TG 43:0

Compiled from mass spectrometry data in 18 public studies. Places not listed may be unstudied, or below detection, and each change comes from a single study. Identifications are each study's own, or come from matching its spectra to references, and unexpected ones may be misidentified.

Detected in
- liver (Mus musculus)	3 studies
- blood plasma (Homo sapiens)	2 studies
- head (Drosophila melanogaster)	1 study
- subcutaneous adipose tissue (Homo sapiens)	1 study
- visceral adipose tissue (Homo sapiens)	1 study
- 22Rv1 cells (Homo sapiens)	1 study
- feces (Homo sapiens)	1 study
- thyroid (Homo sapiens)	1 study
- aortic valve (Homo sapiens)	1 study
- cecum (Mus musculus)	1 study
- cecum (Mus musculus with Bacteroides thetaiotaomicron)	1 study
- inguinal adipose tissue (Mus musculus)	1 study
- perigonadal adipose tissue (Mus musculus)	1 study
- cerebral cortex (Mus musculus)	1 study
- feces (Mus musculus)	1 study
- CD4+ T cells (Mus musculus)	1 study
- blood serum (Rattus norvegicus)	1 study
- feces (microbial community with Homo sapiens)	1 study

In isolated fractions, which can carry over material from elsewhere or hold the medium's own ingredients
- cultured cells, culture medium (Veillonella parvula)	1 study

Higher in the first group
- lauric acid-rich diet vs normal chow, both with vehicle, in plasma of female mice with experimental autoimmune encephalomyelitis: 18x (n=9)
- spt deletion vs wild type, in Bacteroides thetaiotaomicron VPI-5482 cultures grown in minimal medium with lactose: 2.2x (n=3)

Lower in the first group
- glial Ak1 knockdown vs control, in heads of adult Drosophila melanogaster: 2.8x (n=3)
- glial Ak1 knockdown vs no knockdown, both with neuronal alpha-synuclein, in heads of adult Drosophila melanogaster: 1.9x (n=3)